**Oryza sativa Os02g0504500 (Os02g0504500 protein)**

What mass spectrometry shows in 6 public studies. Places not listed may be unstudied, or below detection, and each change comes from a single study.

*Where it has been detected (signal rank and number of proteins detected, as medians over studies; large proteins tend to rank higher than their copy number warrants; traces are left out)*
- seedling	#1700 of 4200 (1 study)
- shoot (Oryza sativa with Rhizoctonia solani)	#1800 of 4300 (1 study)
- shoot	#1800 of 4300 (1 study)
- cultured cells	#1300 of 1900 (1 study)
- seed	#2400 of 6000 (1 study)
- leaf	#2800 of 7500 (3 studies, 2100 to 3100)